**Lung proteome of Pcmt1 knockout versus wild-type mice**

Lungs from mice lacking Pcmt1 were compared with lungs from wild-type mice by tandem-mass-tag proteomics. Pcmt1 (protein-L-isoaspartate O-methyltransferase) repairs isoaspartate, a damaged form of aspartate that builds up spontaneously in long-lived proteins. Without the enzyme, such damaged proteins are expected to accumulate.

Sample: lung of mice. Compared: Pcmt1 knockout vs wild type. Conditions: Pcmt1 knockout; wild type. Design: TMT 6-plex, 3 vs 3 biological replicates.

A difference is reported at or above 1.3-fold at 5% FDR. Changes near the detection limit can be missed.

Of 6601 proteins compared, none was higher and 1 lower in “Pcmt1 knockout” than in “wild type”.

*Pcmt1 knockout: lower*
  Pcmt1 Protein-L-isoaspartate(D-aspartate) O-methyltransferase [P23506]  2.9×, 3/3 agree

Pcmt1 itself falls clearly in every knockout animal. Isobaric tagging compresses ratios, which is why a complete knockout appears as only a few-fold drop. The histone variant H3.3C rises, but histones as a whole run somewhat higher in the knockout lungs. That pattern may reflect a broad shift in chromatin content or extraction rather than a change specific to this variant.